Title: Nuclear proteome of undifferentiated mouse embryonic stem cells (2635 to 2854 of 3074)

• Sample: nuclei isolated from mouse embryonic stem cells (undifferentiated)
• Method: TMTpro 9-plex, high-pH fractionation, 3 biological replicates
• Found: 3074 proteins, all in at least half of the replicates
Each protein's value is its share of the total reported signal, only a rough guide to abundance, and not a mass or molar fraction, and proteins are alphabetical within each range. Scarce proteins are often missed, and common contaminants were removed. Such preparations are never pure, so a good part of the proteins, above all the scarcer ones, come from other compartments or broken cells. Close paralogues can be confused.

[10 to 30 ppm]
gene	protein_name	annotated_in
5730507C01Rik	RIKEN cDNA 5730507C01 gene	
Ahcy	Adenosylhomocysteinase	cytoplasm and melanosome
Ahcyl1	S-adenosylhomocysteine hydrolase-like protein 1	endoplasmic reticulum and cytoplasm
Aimp1	Aminoacyl tRNA synthase complex-interacting multifunctional protein 1	
Akap8l	A-kinase anchor protein 8-like	nucleus and pml body
Alpk3	Alpha-protein kinase 3	nucleus
Ankhd1	Ankyrin repeat and KH domain-containing 1	
Anp32b	Acidic leucine-rich nuclear phosphoprotein 32 family member B	nucleus
Arfgap2	ADP-ribosylation factor GTPase-activating protein 2	cytoplasm and Golgi
Arfgef2	Brefeldin A-inhibited guanine nucleotide-exchange protein 2	cytoplasm and membrane
Arhgap21	Rho GTPase-activating protein 21	
Arhgef1	Rho guanine nucleotide exchange factor 1	cytoplasm and membrane
Arhgef2	Guanine nucleotide exchange factor H1	
Arhgef7	Rho guanine nucleotide exchange factor 7	
Arpc1a	Actin-related protein 2/3 complex subunit 1A	cytoplasm and cytoskeleton
Bag3	BAG family molecular chaperone regulator 3	nucleus and cytoplasm
Bicd1	Protein bicaudal D homolog 1	Golgi
Brwd3	Bromodomain and WD repeat-containing protein 3	
Cat	Catalase	peroxisome
Cdc20	Cell division cycle protein 20 homolog	cytoplasm and cytoskeleton
Cdk2	Cyclin-dependent kinase 2	cytoplasm and cytoskeleton
Cep295	Centrosomal protein of 295 kDa	cytoplasm and cytoskeleton
Coa6	Cytochrome c oxidase assembly factor 6 homolog	mitochondrion
Commd6	COMM domain-containing protein 6	nucleus and cytoplasm
Cops5	COP9 signalosome complex subunit 5	cytoplasm and cytosol
Coro2b	Coronin-2B	cytoplasm and cytoskeleton
Cox5a	Cytochrome c oxidase subunit 5A, mitochondrial	mitochondrion
Cracd	Capping protein-inhibiting regulator of actin dynamics	cytoplasm and cytosol
Ctps1	CTP synthase 1	cytoplasm and cytosol
Cul4a	Cullin-4A	
Cwf19l2	CWF19-like protein 2	
Cxxc1	CXXC-type zinc finger protein 1	nucleus
Dab2ip	Disabled homolog 2-interacting protein	
Ddrgk1	DDRGK domain-containing protein 1	endoplasmic reticulum
Ddx19b	RNA helicase	
Decr1	2,4-dienoyl-CoA reductase [(3E)-enoyl-CoA-producing], mitochondrial	mitochondrion
Dmtn	Dematin	cytoplasm and cytosol
Dnajb12	DnaJ homolog subfamily B member 12	endoplasmic reticulum and nucleus
Dnajc17	DnaJ homolog subfamily C member 17	cytoplasm and nucleus
Dnajc19	Mitochondrial import inner membrane translocase subunit TIM14	
Dock1	Dedicator of cytokinesis protein 1	cytoplasm and membrane
Dpp3	Dipeptidyl peptidase 3	cytoplasm and cytosol
Eaf1	ELL-associated factor 1	nucleus and cajal body
Eif3f	Eukaryotic translation initiation factor 3 subunit F	cytoplasm
Eif3g	Eukaryotic translation initiation factor 3 subunit G	cytoplasm and nucleus
Elac2	ElaC homolog protein 2	
Ell	RNA polymerase II elongation factor ELL	nucleus and cajal body
Emc2	ER membrane protein complex subunit 2	endoplasmic reticulum
Ensa	Alpha-endosulfine	cytoplasm
Eny2	Transcription and mRNA export factor ENY2	nucleus and nucleoplasm
Erf	ETS domain-containing transcription factor ERF	nucleus
Esd	S-formylglutathione hydrolase	cytoplasm and cytoplasmic vesicle
Exoc1	Exocyst complex component 1	
Exoc6b	Exocyst complex component 6B	
Ezh1	[Histone H3]-lysine(27) N-trimethyltransferase	
Fdps	Farnesyl pyrophosphate synthase	cytoplasm
Fer	Tyrosine-protein kinase Fer	cytoplasm and cytoskeleton
Fgd1	FYVE, RhoGEF and PH domain-containing protein 1	
Fhl1	Four and a half LIM domains protein 1	
Fmr1	Synaptic functional regulator FMR1	
Gap43	Neuromodulin	cell membrane and cell projection
Gins1	DNA replication complex GINS protein PSF1	nucleus and chromosome
Gls	Glutaminase kidney isoform, mitochondrial	mitochondrion and cytoplasm
Gm14419	Predicted gene 14419	
Gm49359	Predicted gene, 49359	
Gpd2	Glycerol-3-phosphate dehydrogenase, mitochondrial	mitochondrion
Grb2	Growth factor receptor-bound protein 2	nucleus and cytoplasm
Grid2ip	Delphilin	postsynaptic cell membrane and cell projection
Grsf1	G-rich sequence factor 1	
Gtf2b	Transcription initiation factor IIB	nucleus and chromosome
Hmgn3	High mobility group nucleosome-binding domain-containing protein 3	nucleus
Ide	Insulin-degrading enzyme	cytoplasm and cytosol
Idh1	Isocitrate dehydrogenase [NADP] cytoplasmic	cytoplasm and cytosol
Ift74	Intraflagellar transport protein 74 homolog	
Ing1	Inhibitor of growth protein 1	nucleus
Ints6	Integrator complex subunit 6	nucleus and chromosome
Itch	E3 ubiquitin-protein ligase Itchy	cell membrane and cytoplasm
Itga6	Integrin alpha-6	
Jup	Junction plakoglobin	cell junction and adherens junction
Kif18a	Kinesin-like protein KIF18A	cell projection and ruffle
Klf9	Bteb1 protein	
Lactb2	Endoribonuclease LACTB2	mitochondrion
Lamp1	Lysosome-associated membrane glycoprotein 1	lysosome and endosome membrane
Larp4b	La-related protein 4B	cytoplasm and cytosol
Lin54	Protein lin-54 homolog	nucleus
Lin7c	Protein lin-7 homolog C	cell membrane and basolateral cell membrane
Lsg1	Large subunit GTPase 1 homolog	cytoplasm and endoplasmic reticulum
Mbnl1	Muscleblind-like protein 1	
Mbnl3	Muscleblind-like protein 3	nucleus and cytoplasm
Med24	Mediator complex subunit 24	
Mrpl40	Large ribosomal subunit protein mL40	mitochondrion
Mrtfa	Myocardin-related transcription factor A	
Mtx2	Metaxin-2	mitochondrion
Napa	Alpha-soluble NSF attachment protein	cell membrane
Ndufs1	NADH-ubiquinone oxidoreductase 75 kDa subunit, mitochondrial	mitochondrion
Ndufv2	NADH dehydrogenase [ubiquinone] flavoprotein 2, mitochondrial	mitochondrion
Nemf	Ribosome quality control complex subunit NEMF	cytoplasm and cytosol
Nfat5	Nuclear factor of activated T-cells 5	nucleus and cytoplasm
Nlrp4f	NACHT, LRR and PYD domains-containing protein 4F	
Nsd3	Histone-lysine N-methyltransferase NSD3	
Nthl1	Endonuclease III-like protein 1	nucleus and mitochondrion
Ntmt1	N-terminal Xaa-Pro-Lys N-methyltransferase 1	nucleus
Nudt5	ADP-sugar pyrophosphatase	nucleus
Nxt1	NTF2-related export protein 1	nucleus and cytoplasm
Otud6a	OTU domain-containing protein 6A	
Pebp1	Phosphatidylethanolamine-binding protein 1	
Pecr	Peroxisomal trans-2-enoyl-CoA reductase	peroxisome
Pfdn4	Prefoldin subunit 4	
Phf19	PHD finger protein 19	nucleus
Phldb1	Pleckstrin homology-like domain family B member 1	
Polr2i	DNA-directed RNA polymerase II subunit RPB9	nucleus and nucleolus
Polr3e	DNA-directed RNA polymerase III subunit RPC5	nucleus
Ppm1b	Protein-serine/threonine phosphatase	
Ppp6r3	Serine/threonine-protein phosphatase 6 regulatory subunit 3	
Prox1	Prospero homeobox protein 1	nucleus
Prrc2b	Protein PRRC2B	
Psmc6	26S proteasome regulatory subunit 10B	cytoplasm and nucleus
Psrc1	Proline/serine-rich coiled-coil protein 1	cytoplasm and cytoskeleton
Ptpn11	Tyrosine-protein phosphatase non-receptor type 11	cytoplasm
Ptpn23	Tyrosine-protein phosphatase non-receptor type 23	nucleus and cytoplasm
Q3TTL0	Uncharacterized protein C3orf38 homolog	
Q9CR55	UPF0547 protein C16orf87 homolog	
Qars	Glutaminyl-tRNA synthetase	
Rab5a	Ras-related protein Rab-5A	cell membrane and early endosome membrane
Rac3	Ras-related C3 botulinum toxin substrate 3	
Rbis	Ribosomal biogenesis factor	
Rhoa	Transforming protein RhoA	cell membrane and cytoplasm
Rhox5	Homeobox protein Rhox5	nucleus
Riok2	Serine/threonine-protein kinase RIO2	cytoplasm
Riok3	Serine/threonine-protein kinase RIO3	cytoplasm
Rngtt	mRNA-capping enzyme	
Sall3	Sal-like protein 3	
Samhd1	Deoxynucleoside triphosphate triphosphohydrolase SAMHD1	nucleus and chromosome
Sap30l	Histone deacetylase complex subunit SAP30L	nucleus and nucleolus
Smad1	Mothers against decapentaplegic homolog 1	cytoplasm and nucleus
Snapc1	snRNA-activating protein complex subunit 1	nucleus
Ssna1	Microtubule nucleation factor SSNA1	nucleus and cytoplasm
Taf1a	TATA box-binding protein-associated factor RNA polymerase I subunit A	
Taf4b	Transcription initiation factor TFIID subunit 4B	
Tbcb	Tubulin-folding cofactor B	cytoplasm and cytoskeleton
Tcf4	Transcription factor 4	
Tecr	Very-long-chain enoyl-CoA reductase	endoplasmic reticulum
Tfrc	Transferrin receptor protein 1	cell membrane and melanosome
Tipin	TIMELESS-interacting protein	cytoplasm and nucleus
Tmed10	Transmembrane emp24 domain-containing protein 10	endoplasmic reticulum and Golgi
Tmx3	Protein disulfide-isomerase TMX3	endoplasmic reticulum
Top3b	DNA topoisomerase 3-beta-1	
Topors	E3 ubiquitin-protein ligase Topors	nucleus and pml body
Trim27	Zinc finger protein RFP	nucleus and cytoplasm
Tsr1	Pre-rRNA-processing protein TSR1 homolog	nucleus and nucleolus
Ttk	Dual-specificity protein kinase TTK	
Uchl1	Ubiquitin carboxyl-terminal hydrolase isozyme L1	cytoplasm and endoplasmic reticulum
Uchl3	Ubiquitin carboxyl-terminal hydrolase	
Usp5	Ubiquitin carboxyl-terminal hydrolase 5	cytoplasm and stress granule
Utp23	rRNA-processing protein UTP23 homolog	nucleus and nucleolus
Vac14	Protein VAC14 homolog	endosome membrane and microsome membrane
Vps39	Vam6/Vps39-like protein	cytoplasm and lysosome
Wdr89	WD repeat-containing protein 89	
Ykt6	Synaptobrevin homolog YKT6	cytoplasm and cytosol
Yy2	Transcription factor YY2	nucleus
Zbed4	Zinc finger BED domain-containing protein 4	cytoplasm and nucleus
Zfp1	Zinc finger protein 1	
Zfp212	Zinc finger protein 212	
Zfp638	Zinc finger protein 638	
Znf271	Zinc finger protein 271	nucleus
Znf622	Cytoplasmic 60S subunit biogenesis factor ZNF622	cytoplasm and nucleus

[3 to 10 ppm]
symbol	name	annotated_in
Aifm1	Apoptosis-inducing factor 1, mitochondrial	
Arvcf	Armadillo repeat protein deleted in velo-cardio-facial syndrome homolog	
Ca2	Carbonic anhydrase 2	cytoplasm and cell membrane
Ccdc50	Coiled-coil domain-containing protein 50	
Cetn2	Centrin-2	cytoplasm and cytoskeleton
Cops6	COP9 signalosome complex subunit 6	cytoplasm and nucleus
Cux1	Homeobox protein cut-like	
Dnajc13	DnaJ heat shock protein family (Hsp40) member C13	
Doc2a	Double C2-like domain-containing protein alpha	cytoplasmic vesicle and secretory vesicle
Dot1l	Histone-lysine N-methyltransferase, H3 lysine-79 specific	
Ehbp1	EH domain-binding protein 1	cytoplasm and membrane
Ehd1	EH domain-containing protein 1	recycling endosome membrane and early endosome membrane
Eif3m	Eukaryotic translation initiation factor 3 subunit M	cytoplasm
Esco1	N-acetyltransferase ESCO1	nucleus and chromosome
Exoc4	Exocyst complex component 4	midbody and midbody ring
Flot1	Flotillin	
Gemin5	Gem-associated protein 5	
Golph3l	Golgi phosphoprotein 3-like	
Gsk3b	Glycogen synthase kinase-3 beta	
Impdh1	Inosine-5'-monophosphate dehydrogenase	
Itpr1	Inositol 1,4,5-trisphosphate-gated calcium channel ITPR1	endoplasmic reticulum and cytoplasmic vesicle
Itsn1	Intersectin-1	
Kifbp	KIF-binding protein	cytoplasm and cytoskeleton
Klf13	Krueppel-like factor 13	nucleus
Map6	Microtubule-associated protein 6	
Mlxip	MLX-interacting protein	
Mrpl14	Large ribosomal subunit protein uL14m	mitochondrion
Mrrf	Ribosome-recycling factor, mitochondrial	mitochondrion
Mtap	S-methyl-5'-thioadenosine phosphorylase	cytoplasm and nucleus
Mtnap1	Mitochondrial nucleoid-associated protein 1	mitochondrion
Ncapg2	Condensin-2 complex subunit G2	nucleus
Ndufs4	NADH dehydrogenase [ubiquinone] iron-sulfur protein 4, mitochondrial	mitochondrion
Nmt2	Glycylpeptide N-tetradecanoyltransferase 2	cytoplasm and membrane
Pbx1	Pre-B-cell leukemia transcription factor 1	nucleus
Pfkm	ATP-dependent 6-phosphofructokinase, muscle type	cytoplasm and cell projection
Pgrmc1	Membrane-associated progesterone receptor component 1	microsome membrane and endoplasmic reticulum
Pias2	E3 SUMO-protein ligase PIAS2	
Pold1	DNA polymerase delta catalytic subunit	nucleus
Polr3c	DNA-directed RNA polymerase III subunit RPC3	nucleus
Ppp1cc	Serine/threonine-protein phosphatase PP1-gamma catalytic subunit	cytoplasm and nucleus
Ppp5c	Serine/threonine-protein phosphatase 5	nucleus and cytoplasm
Prpf38b	Pre-mRNA-splicing factor 38B	nucleus
Rnf214	RING finger protein 214	
Rnf25	E3 ubiquitin-protein ligase RNF25	
Smg6	Telomerase-binding protein EST1A	nucleus and nucleolus
Snrpb	Small nuclear ribonucleoprotein-associated protein B	cytoplasm and cytosol
Snx18	Sorting nexin	
Stxbp3	Syntaxin-binding protein 3	cytoplasm and cytosol
Tex30	Testis-expressed protein 30	
Tfg	TFG protein	
Tmed2	Transmembrane emp24 domain-containing protein 2	
Twnk	Twinkle mtDNA helicase	mitochondrion
Wac	WW domain-containing adapter protein with coiled-coil	
Zfp54	Zinc finger protein 54	nucleus